## TGGT1_267500 (Stripes inner membrane complex protein), Toxoplasma gondii

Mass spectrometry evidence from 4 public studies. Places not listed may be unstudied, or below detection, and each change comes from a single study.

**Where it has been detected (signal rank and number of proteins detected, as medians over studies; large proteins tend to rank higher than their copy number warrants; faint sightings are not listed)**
* tachyzoites	no. 1000 of 4400 (3 studies, 730 to 1100)
* cultured cells	no. 880 of 2600 (1 study)

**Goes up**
* Toxoplasma gondii GT1 tachyzoites purified from infected human foreskin fibroblast cultures | iron depletion (deferoxamine) vs control | 1.6-fold (n=3)